## PC O-16:0_20:3

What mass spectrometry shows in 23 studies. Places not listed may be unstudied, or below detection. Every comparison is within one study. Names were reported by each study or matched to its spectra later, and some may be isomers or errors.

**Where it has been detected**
blood plasma (Mus musculus)  3 studies
subcutaneous adipose tissue (Homo sapiens)  2 studies
visceral adipose tissue (Homo sapiens)  2 studies
blood plasma (Homo sapiens)  2 studies
right ventricle (Ovis aries)  2 studies
HEK293 cells (Homo sapiens)  1 study
MDA-MB-468 cells (Homo sapiens)  1 study
SKOV3IP1 cells (Homo sapiens)  1 study
tongue (Homo sapiens)  1 study
dedifferentiated liposarcoma cells (Homo sapiens)  1 study
U2OS cells (Homo sapiens)  1 study
MIA PaCa-2 cells (Homo sapiens)  1 study
PANC-1 cells (Homo sapiens)  1 study
HT-1080 cells (Homo sapiens)  1 study
testis (Mus musculus)  1 study
heart (Mus musculus)  1 study
embryonic fibroblasts (Mus musculus)  1 study
blood serum (Mus musculus)  1 study
heart ventricle (Mus musculus)  1 study
cultured cells (Mycoplasma mycoides)  1 study

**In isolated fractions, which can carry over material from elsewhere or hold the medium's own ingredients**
kidney cortex, mitochondria (Rattus norvegicus)  1 study

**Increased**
plasma of female mice with experimental autoimmune encephalomyelitis; lauric acid-rich diet vs normal chow, both with vehicle: 4.8× (n=9)
blood plasma of 26-week-old female mice; alkylglycerol diet vs standard chow, in dilated cardiomyopathy: 11× (n=7)
blood plasma of 26-week-old female mice; alkylglycerol diet vs standard chow, in non-transgenic mice: 12× (n=11)
blood plasma of 26-week-old male mice; alkylglycerol diet vs standard chow, in dilated cardiomyopathy: 8.5× (n=8)
ventricles of 26-week-old female mice; alkylglycerol diet vs standard chow, in dilated cardiomyopathy: 9.7× (n=7)
ventricles of 26-week-old female mice; alkylglycerol diet vs standard chow, in non-transgenic mice: 17× (n=11)
ventricles of 26-week-old male mice; alkylglycerol diet vs standard chow, in dilated cardiomyopathy: 10× (n=8)
ventricles of 26-week-old male mice; alkylglycerol diet vs standard chow, in non-transgenic mice: 17× (n=7)
human MDA-MB-468 breast cancer cells; 370 µM homocysteine for 8 h vs 100 µM methionine at 0 h: 1.9× (n=3)
testis of 8-10 week old male C57BL/6J mice; Fads2 knockout vs wild type: 19× (n=3)

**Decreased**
blood plasma of adult male FVB/NJ mice; streptozotocin-induced diabetes (16 weeks) vs non-diabetic vehicle: 1.7× (n=6)